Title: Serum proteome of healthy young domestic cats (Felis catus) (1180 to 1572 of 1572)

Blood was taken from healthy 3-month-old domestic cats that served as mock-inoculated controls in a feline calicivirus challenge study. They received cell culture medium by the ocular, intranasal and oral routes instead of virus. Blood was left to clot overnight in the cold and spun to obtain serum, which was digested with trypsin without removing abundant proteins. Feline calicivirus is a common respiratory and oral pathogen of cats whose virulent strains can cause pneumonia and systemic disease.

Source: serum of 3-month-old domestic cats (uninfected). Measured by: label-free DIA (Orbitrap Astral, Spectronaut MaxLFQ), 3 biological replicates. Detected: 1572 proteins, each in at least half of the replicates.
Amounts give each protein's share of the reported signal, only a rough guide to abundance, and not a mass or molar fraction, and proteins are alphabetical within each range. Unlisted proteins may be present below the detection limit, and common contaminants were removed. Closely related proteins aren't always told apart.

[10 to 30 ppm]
gene_name,name
AK1,Adenylate kinase isoenzyme 1
AKR7L,Aldo-keto reductase family 7 like (gene/pseudogene)
ALDH16A1,Aldehyde dehydrogenase family 16 member A1
ANK1,Ankyrin 1
ANKRD13A,Ankyrin repeat domain 13A
ARF5,ADP-ribosylation factor
ASAH1,Acid ceramidase
ATP6V1B2,Vacuolar proton pump subunit B
CAPZA2,F-actin-capping protein subunit alpha-2
CAPZB,F-actin-capping protein subunit beta
CHID1,Chitinase domain-containing protein 1
COPB2,Coatomer subunit beta'
CPD,Carboxypeptidase D
CTNNA1,Catenin alpha-1
CTPS1,CTP synthase
DHX9,RNA helicase
DKC1,H/ACA ribonucleoprotein complex subunit DKC1
DNAJB2,DnaJ heat shock protein family (Hsp40) member B2
DSC2,Desmocollin 2
EXOC1,Exocyst complex component 1
FGFR1,Fibroblast growth factor receptor
FH,"Fumarate hydratase, mitochondrial"
FKBP1A,peptidylprolyl isomerase
GBA1,Glucosylceramidase
GCN1,GCN1 activator of EIF2AK4
GDI1,Rab GDP dissociation inhibitor
GMDS,"GDP-mannose 4,6-dehydratase"
GNB1,Guanine nucleotide-binding protein G(I)/G(S)/G(T) subunit beta-1
GP6,Immunoglobulin domain-containing protein
GSDMA,Gasdermin A
HERC4,HECT and RLD domain containing E3 ubiquitin protein ligase 4
IPO4,Importin 4
KALRN,Kalirin RhoGEF kinase
LAMTOR3,Ragulator complex protein LAMTOR3
LRRN4,Leucine rich repeat neuronal 4
LY6G6F,Lymphocyte antigen 6 family member G6F
MAT2A,S-adenosylmethionine synthase
MMP9,Matrix metalloproteinase-9
MOB3A,MOB kinase activator 3A
MRC2,Mannose receptor C type 2
NHERF1,Na(+)/H(+) exchange regulatory cofactor NHE-RF
NQO1,NAD(P)H dehydrogenase [quinone] 1
NRP1,Neuropilin
OTUB1,Ubiquitin thioesterase
PAICS,PurE domain-containing protein
PDXDC1,Pyridoxal-dependent decarboxylase domain-containing protein 1
PGM2L1,Phosphoglucomutase 2 like 1
PKLR,Pyruvate kinase
PPP6R3,Protein phosphatase 6 regulatory subunit 3
PRKACB,cAMP-dependent protein kinase
PRKAR2B,Protein kinase cAMP-dependent type II regulatory subunit beta
PSMB3,Proteasome subunit beta
QDPR,Dihydropteridine reductase
RAB27A,Ras-related protein Rab-27A
RANGAP1,Ran GTPase activating protein 1
RBM39,RNA binding motif protein 39
RCN1,Reticulocalbin 1
RHOA,Transforming protein RhoA
RPL15,Ribosomal protein L15
RPS20,Small ribosomal subunit protein uS10
RUFY1,RUN and FYVE domain containing 1
SCFD1,Sec1 family domain containing 1
SLC38A10,Solute carrier family 38 member 10
SNX5,Sorting nexin 5
SRM,Spermidine synthase
STAT5A,Signal transducer and activator of transcription
STIP1,Stress-induced-phosphoprotein 1
STK26,non-specific serine/threonine protein kinase
SYK,Tyrosine-protein kinase
TBCD,Tubulin-specific chaperone D
TCP11L2,T-complex 11 like 2
TMCO4,Transmembrane and coiled-coil domains 4
TNPO3,Transportin 3
TPM3,Tropomyosin 3
TWF2,Twinfilin actin binding protein 2
UNC45A,Unc-45 myosin chaperone A

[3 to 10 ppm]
gene,protein
A0A2I2U590,Glyceraldehyde-3-phosphate dehydrogenase
A0A337RX70,Actin-related protein 2/3 complex subunit 3
A0A337S9A8,Serum amyloid A protein
ACTR1A,Alpha-centractin
ADGRE5,Adhesion G protein-coupled receptor E5
ADK,Adenosine kinase
ADPGK,ADP dependent glucokinase
ALCAM,CD166 antigen
ALDH8A1,Aldehyde dehydrogenase 8 family member A1
ANKS1A,Ankyrin repeat and sterile alpha motif domain containing 1A
ANXA1,Annexin
ANXA5,Annexin
AP2A2,AP-2 complex subunit alpha
AP3B1,AP-3 complex subunit beta
APPL1,"Adaptor protein, phosphotyrosine interacting with PH domain and leucine zipper 1"
ARHGAP45,Rho GTPase activating protein 45
ARHGAP6,Rho GTPase activating protein 6
ARHGEF12,Rho guanine nucleotide exchange factor 12
ARRB1,Beta-arrestin-1
ASPSCR1,"ASPSCR1 tether for SLC2A4, UBX domain containing"
ATG7,Ubiquitin-like modifier-activating enzyme ATG7
BCL2L1,Bcl-2-like protein 1
BNIP2,BCL2 interacting protein 2
BZW1,Basic leucine zipper and W2 domains 1
BZW2,eIF5-mimic protein 1
CACYBP,Calcyclin-binding protein
CANX,Calnexin
CAPN5,Calpain 5
CASP6,Caspase-6
CCDC124,Coiled-coil domain containing 124
CCNY,Cyclin Y
CCT5,Chaperonin containing TCP1 subunit 5
CD151,Tetraspanin
CELF2,CUGBP Elav-like family member 2
CKM,Creatine kinase M-type
CLASP2,Cytoplasmic linker associated protein 2
CNP,"2',3'-cyclic-nucleotide 3'-phosphodiesterase"
COPA,Coatomer subunit alpha
COPG1,Coatomer subunit gamma
COPS6,COP9 signalosome complex subunit 6
CORO1C,Coronin
CPNE1,Copine 1
CPS1,carbamoyl-phosphate synthase (ammonia)
CS,Citrate synthase
CTSG,Cathepsin G
CUL1,Cullin 1
CUL2,Cullin 2
CUL3,Cullin 3
CUL4B,Cullin 4B
CUL5,Cullin-5
CYFIP1,Cytoplasmic FMR1-interacting protein
DARS1,"Aspartate--tRNA ligase, cytoplasmic"
DBNL,Drebrin like
DDX19B,RNA helicase
DDX3Y,RNA helicase
DHDH,"Trans-1,2-dihydrobenzene-1,2-diol dehydrogenase"
DIABLO,Direct IAP-binding protein with low pI
DIP2A,Disco interacting A
DNAJB4,DnaJ heat shock protein family (Hsp40) member B4
DOK2,Docking protein 2
DRG2,Developmentally regulated GTP binding protein 2
DUSP3,Dual specificity protein phosphatase
DYNC1LI1,Dynein light intermediate chain
DYNLL2,Dynein light chain
ECHS1,"Enoyl-CoA hydratase, mitochondrial"
EEF1B2,Elongation factor 1-beta
EEF1D,Elongation factor 1-delta
EHBP1,EH domain binding protein 1
EHBP1L1,EH domain binding protein 1 like 1
EIF2S1,Eukaryotic translation initiation factor 2 subunit 1
EIF3F,Eukaryotic translation initiation factor 3 subunit F
EIF3K,Eukaryotic translation initiation factor 3 subunit K
EIF3M,Eukaryotic translation initiation factor 3 subunit M
ESYT1,Extended synaptotagmin 1
ETF1,Eukaryotic peptide chain release factor subunit 1
ETFA,Electron transfer flavoprotein subunit alpha
ETFB,Electron transfer flavoprotein subunit beta
FBXO7,F-box protein 7
FGD3,"FYVE, RhoGEF and PH domain containing 3"
FGR,Tyrosine-protein kinase
FKBP3,peptidylprolyl isomerase
FKBP4,peptidylprolyl isomerase
FLII,FLII actin remodeling protein
FRY,FRY microtubule binding protein
FRYL,FRY like transcription coactivator
FYB1,FYN binding protein 1
GABARAPL2,GABA type A receptor associated protein like 2
GAL3ST1,Galactose-3-O-sulfotransferase 1
GAPVD1,GTPase activating protein and VPS9 domains 1
GAR1,H/ACA ribonucleoprotein complex subunit
GAS2L1,Growth arrest specific 2 like 1
GH1,Growth hormone 1
GLRX3,Glutaredoxin 3
GLTP,Glycolipid transfer protein
GMPPB,mannose-1-phosphate guanylyltransferase
GNAQ,Guanine nucleotide-binding protein subunit alpha
GNAZ,GNAZ
GNMT,Glycine N-methyltransferase
GORASP2,Golgi reassembly stacking protein 2
GPI,Glucose-6-phosphate isomerase
GPX4,Glutathione peroxidase
GTPBP1,GTP-binding protein 1
GUCY1A1,Guanylate cyclase soluble subunit alpha-1
GUCY1B1,Guanylate cyclase soluble subunit beta-1
HACE1,E3 ubiquitin-protein ligase HACE1
HADHA,enoyl-CoA hydratase
HBQ1,Hemoglobin subunit alpha
HDLBP,High density lipoprotein binding protein
HGH1,Protein HGH1 homolog
HK3,hexokinase
HMCN1,Hemicentin 1
HNRNPL,Heteroous nuclear ribonucleoprotein L
HSDL2,Hydroxysteroid dehydrogenase-like protein 2
IARS1,isoleucine--tRNA ligase
IDE,Insulin degrading enzyme
IFI6,Interferon alpha inducible protein 6
IGF2BP2,Insulin like growth factor 2 mRNA binding protein 2
INPP5D,"phosphatidylinositol-3,4,5-trisphosphate 5-phosphatase"
IPO11,Importin 11
ITGA6,Integrin subunit alpha 6
KHSRP,KH-type splicing regulatory protein
KLC1,Kinesin light chain
KPNA6,Importin subunit alpha
KYNU,Kynureninase
LAMC1,Laminin subunit gamma 1
LAMTOR1,Ragulator complex protein LAMTOR1
LARS1,leucine--tRNA ligase
LCP2,Lymphocyte cytosolic protein 2
LDLRAP1,Low density lipoprotein receptor adaptor protein 1
LFNG,"Beta-1,3-N-acetylglucosaminyltransferase"
LOC101093299,NAC-A/B domain-containing protein
LRRC59,Leucine rich repeat containing 59
LUC7L2,"LUC7 like 2, pre-mRNA splicing factor"
LYPLA2,palmitoyl-protein hydrolase
MAN2B1,Alpha-mannosidase
MANF,Mesencephalic astrocyte derived neurotrophic factor
MAP1LC3B,Microtubule associated protein 1 light chain 3 beta
MAP2K1,Dual specificity mitogen-activated protein kinase kinase 1
MAP4,Microtubule-associated protein
MAPRE2,Microtubule-associated protein RP/EB family member 2
MESD,LRP chaperone MESD
MFGE8,Milk fat globule EGF and factor V/VIII domain containing
MGLL,Monoglyceride lipase
MOB3C,MOB kinase activator 3C
MRI1,Methylthioribose-1-phosphate isomerase
MS4A1,Membrane spanning 4-domains A1
MTSS1,MTSS I-BAR domain containing 1
MYD88,Myeloid differentiation primary response protein MyD88
MYO1C,Myosin IC
MYO5A,Myosin VA
NAAA,N-acylethanolamine-hydrolyzing acid amidase
NAGA,Alpha-galactosidase
NAPG,Gamma-soluble NSF attachment protein
NARS1,Asparaginyl-tRNA synthetase 1
NAXD,ATP-dependent (S)-NAD(P)H-hydrate dehydratase
NCBP1,Nuclear cap binding protein subunit 1
NCF2,Neutrophil cytosolic factor 2
NCK2,Cytoplasmic protein
NCKAP1,Nck-associated protein 1
NDRG1,Protein NDRG1
NDRG2,Protein NDRG2
NECAP2,NECAP endocytosis associated 2
NPEPPS,Aminopeptidase
NRBP1,Nuclear receptor binding protein 1
NUP205,Nucleoporin 205
OSBPL2,Oxysterol-binding protein
PABPC4,Polyadenylate-binding protein
PARVA,Parvin alpha
PDE5A,Phosphodiesterase
PGAM2,Phosphoglycerate mutase
PGM2,Phosphoglucomutase 2
PICALM,Phosphatidylinositol binding clathrin assembly protein
PIN1,Peptidyl-prolyl cis-trans isomerase
PITPNC1,Phosphatidylinositol transfer protein cytoplasmic 1
PITPNM2,Phosphatidylinositol transfer protein membrane associated 2
PLCG2,"1-phosphatidylinositol 4,5-bisphosphate phosphodiesterase gamma"
PLEKHF2,Pleckstrin homology and FYVE domain containing 2
PMVK,Phosphomevalonate kinase
PPM1F,Mitogen-activated protein kinase
PPP1CA,Serine/threonine-protein phosphatase
PPP2R5D,Serine/threonine-protein phosphatase 2A 56 kDa regulatory subunit
PPP2R5E,Serine/threonine-protein phosphatase 2A 56 kDa regulatory subunit
PPT1,Palmitoyl-protein thioesterase 1
PRKACA,cAMP-dependent protein kinase catalytic subunit alpha
PRKCB,Protein kinase C
PROCR,Protein C receptor
PRUNE1,Prune exopolyphosphatase 1
PSMD1,26S proteasome non-ATPase regulatory subunit 1
PSTPIP2,Proline-serine-threonine phosphatase interacting protein 2
PTGFRN,Prostaglandin F2 receptor inhibitor
PTK2,Focal adhesion kinase 1
PTPN1,Tyrosine-protein phosphatase non-receptor type
PTPN11,Tyrosine-protein phosphatase non-receptor type
PYCARD,PYD and CARD domain containing
QARS1,glutamine--tRNA ligase
RAB12,"RAB12, member RAS onco family"
RAB21,Ras-related protein Rab-21
RAB43,"RAB43, member RAS onco family"
RAB4A,Ras-related protein Rab-4
RAB4B,Ras-related protein Rab-4
RACK1,Small ribosomal subunit protein RACK1
RALB,Ras-related protein Ral-B
RAP2A,Ras-related protein Rap-2
RAP2B,Ras-related protein Rap-2
RAPGEF1,Rap guanine nucleotide exchange factor 1
RASA1,RAS p21 protein activator 1
RFX1,Regulatory factor X1
RHEB,"Ras homolog, mTORC1 binding"
RNF213,Ring finger protein 213
ROBO2,Roundabout guidance receptor 2
RPS12,40S ribosomal protein S12
RPS17,Small ribosomal subunit protein eS17
RPS23,Small ribosomal subunit protein uS12
RPS26,40S ribosomal protein S26
RPS6KA3,Ribosomal protein S6 kinase
RTCA,RNA 3'-terminal phosphate cyclase
RTCB,RNA-splicing ligase RtcB homolog
RTRAF,"RNA transcription, translation and transport factor protein"
S100A12,S100 calcium binding protein A12
SCIN,Scinderin
SCP2,Sterol carrier protein 2
SCYL2,SCY1 like pseudokinase 2
SDK1,Sidekick cell adhesion molecule 1
SEC22B,Vesicle-trafficking protein SEC22b
SEC31A,Protein transport protein Sec31A
SEMA3F,Semaphorin 3F
SEPTIN6,Septin
SEPTIN7,Septin
SERPINE2,Serpin family E member 2
SERPINH1,Serpin H1
SH3GLB1,Endophilin-B1
SHH,Hedgehog protein
SLC39A10,Solute carrier family 39 member 10
SLITRK4,SLIT and NTRK like family member 4
SMOC1,SPARC related modular calcium binding 1
SNRPA,U1 small nuclear ribonucleoprotein A
SNX12,Sorting nexin 12
SNX4,Sorting nexin 4
SNX6,Sorting nexin 6
SNX9,Sorting nexin
SPNS1,Eukaryotic translation initiation factor 3 subunit C
SRPRA,SRP receptor subunit alpha
SRSF11,Serine and arginine rich splicing factor 11
STAM2,Signal transducing adaptor molecule 2
STAT1,Signal transducer and activator of transcription
STK38,Serine/threonine kinase 38
STRADA,STE20-related kinase adapter protein alpha
STX7,Syntaxin-7
STXBP2,Syntaxin-binding protein 2
SYMPK,Symplekin scaffold protein
SYTL4,Synaptotagmin like 4
TAOK3,Serine/threonine-protein kinase TAO3
TBC1D10B,TBC1 domain family member 10B
TBC1D15,TBC1 domain family member 15
TBC1D5,TBC1 domain family member 5
TCP11L1,T-complex 11 like 1
TES,Testin
TGFBR3,Transforming growth factor beta receptor 3
TMEM263,Transmembrane protein 263
TNFAIP8,Tumor necrosis factor alpha-induced protein 8
TNPO2,Transportin 2
TOM1,Target of myb1 membrane trafficking protein
TOR1A,Torsin
TWF1,Twinfilin-1
UBE2Z,Ubiquitin-conjugating enzyme E2 Z
UGDH,UDP-glucose 6-dehydrogenase
UGGT1,UDP-glucose glycoprotein glucosyltransferase 1
UNC13D,Unc-13 homolog D
USP14,Ubiquitin carboxyl-terminal hydrolase
USP24,ubiquitinyl hydrolase 1
USP35,Ubiquitin specific peptidase 35
UXS1,UDP-glucuronic acid decarboxylase 1
VAC14,Protein VAC14 homolog
VAMP7,Vesicle-associated membrane protein 7
VAPA,Vesicle-associated membrane protein-associated protein A
VPS13A,Vacuolar protein sorting 13 homolog A
VPS4B,vesicle-fusing ATPase
WAS,WASP actin nucleation promoting factor
XPNPEP1,X-prolyl aminopeptidase 1
XPO7,Exportin 7
YARS1,Tyrosine--tRNA ligase
ZNF865,U2 snRNP auxiliary factor large subunit

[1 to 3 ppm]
gene,protein
ALOX12,"Arachidonate 12-lipoxygenase, 12S type"
ARHGAP10,Rho GTPase activating protein 10
ATP2A2,Calcium-transporting ATPase
CASP10,Caspase 10
CASS4,Cas scaffold protein family member 4
CD84,CD84 molecule
CHMP2A,Charged multivesicular body protein 2a
COASY,Coenzyme A synthase
COPZ2,Coatomer subunit zeta
CTSA,Carboxypeptidase
EDC4,Enhancer of mRNA-decapping protein 4
EIF3D,Eukaryotic translation initiation factor 3 subunit D
EIF3E,Eukaryotic translation initiation factor 3 subunit E
EIF4E3,Eukaryotic translation initiation factor 4E family member 3
FABP3,"Fatty acid-binding protein, heart"
FUBP3,Far upstream element binding protein 3
GAK,Cyclin G associated kinase
GSTK1,Glutathione S-transferase kappa
KIF13B,Kinesin family member 13B
LOC101083114,glutathione transferase
M3W8Q7,"Glutamate dehydrogenase 1, mitochondrial"
MICALL2,MICAL like 2
PCOLCE2,Procollagen C-endopeptidase enhancer 2
PRPS2,Ribose-phosphate pyrophosphokinase 2
PTPRJ,protein-tyrosine-phosphatase
RBPMS2,"RNA binding protein, mRNA processing factor 2"
SERPINE3,Serpin family E member 3
STX8,Syntaxin 8
TBC1D13,TBC1 domain family member 13
TJP2,Tight junction protein 2
TKFC,Triokinase/FMN cyclase
TMX3,protein disulfide-isomerase
TSG101,Tumor susceptibility 101
UBE2H,E2 ubiquitin-conjugating enzyme
WDFY1,WD repeat and FYVE domain containing 1